# Equus caballus RGS3 – Regulator of G protein signaling 3

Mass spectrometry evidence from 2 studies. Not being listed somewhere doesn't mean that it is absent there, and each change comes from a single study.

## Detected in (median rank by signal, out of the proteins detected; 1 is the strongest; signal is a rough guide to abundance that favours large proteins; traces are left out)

• articular cartilage: rank 1400 of 3000 (1 study)
• common digital extensor tendon: rank 1600 of 3800 (1 study)
• superficial digital flexor tendon: rank 2600 of 4600 (1 study)
• deep digital flexor tendon: rank 2600 of 3900 (1 study)

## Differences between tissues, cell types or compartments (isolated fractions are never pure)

• superficial digital flexor tendon vs common digital extensor tendon [Equus caballus]: 1.8x lower (n=19)